== Sus scrofa Small COPII coat GTPase SAR1A (SAR1A) ==

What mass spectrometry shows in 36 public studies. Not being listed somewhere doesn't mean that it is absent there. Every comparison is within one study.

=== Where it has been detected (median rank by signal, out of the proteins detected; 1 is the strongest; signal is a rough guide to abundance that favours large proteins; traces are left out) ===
pancreas	no. 290 of 6500 (2 studies, 200 to 390)
pituitary gland	no. 320 of 6400 (1 study)
monocyte-derived macrophages	no. 59 of 170 (1 study)
stomach fundus	no. 240 of 2400 (1 study)
monocyte-derived macrophages (Sus scrofa with Suid alphaherpesvirus 1)	no. 71 of 200 (1 study)
longissimus dorsi muscle	no. 410 of 5100 (1 study)
monocyte-derived macrophages (Sus scrofa with African swine fever virus)	no. 95 of 270 (1 study)
distal colon	no. 380 of 3200 (1 study)
granulosa cells	no. 430 of 3700 (2 studies, 370 to 490)
adenohypophysis	no. 380 of 2600 (1 study)
heart left ventricle	no. 580 of 3500 (1 study)
WSL cells	no. 620 of 3300 (2 studies, 470 to 780)
lung	no. 860 of 6100 (1 study)
jejunum	no. 670 of 3500 (1 study)
heart	no. 560 of 2400 (1 study)
left atrium	no. 880 of 5200 (1 study)
proximal colon	no. 730 of 3500 (1 study)
pancreatic ductal organoids	no. 1200 of 8300 (1 study)
duodenum	no. 780 of 3500 (1 study)
right ventricle	no. 950 of 5000 (1 study)
right atrium	no. 970 of 5200 (1 study)
muscle satellite cells	no. 700 of 2700 (1 study)
left ventricle	no. 1000 of 5000 (1 study)
endometrium	no. 1000 of 5100 (1 study)
stomach pylorus	no. 820 of 3000 (1 study)
liver	no. 980 of 3700 (2 studies, 910 to 1100)
artery	no. 740 of 2100 (1 study)
anterior pituitary cells	no. 1300 of 6400 (1 study)
breast	no. 810 of 2200 (1 study)
lung lower lobe	no. 1000 of 3200 (1 study)
airway leukocytes	no. 910 of 2400 (1 study)
lung	no. 1300 of 4600 (1 study)
lung upper lobe	no. 1000 of 2900 (1 study)
ileum	no. 1100 of 3300 (1 study)
cecum	no. 1200 of 3500 (1 study)
IPEC-J2 cells (Sus scrofa with Salmonella enterica)	no. 930 of 2100 (1 study)
oocytes	no. 910 of 1700 (1 study)
heart	no. 870 of 1400 (1 study)
vocal fold	no. 940 of 1600 (1 study)
kidney	no. 1400 of 3300 (1 study)
skeletal muscle	no. 1200 of 2100 (3 studies, 950 to 1200)
skeletal muscle (thigh)	no. 1200 of 1700 (1 study)
peripheral blood mononuclear cells	no. 1500 of 2800 (1 study)
caudate nucleus	no. 2400 of 5100 (1 study)
cerebral cortex	no. 2500 of 4600 (1 study)

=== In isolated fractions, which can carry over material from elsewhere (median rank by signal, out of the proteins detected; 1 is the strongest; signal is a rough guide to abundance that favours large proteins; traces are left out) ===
breast, decellularized extracellular matrix	no. 270 of 1300 (1 study)
artery, decellularized extracellular matrix	no. 460 of 2400 (1 study)
liver, microsomes	no. 480 of 1800 (1 study)

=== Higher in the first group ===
6 months vs 0 months old, large-body Lijiang pigs — longissimus dorsi muscle of large-body Lijiang pigs — 1.5x (n=3)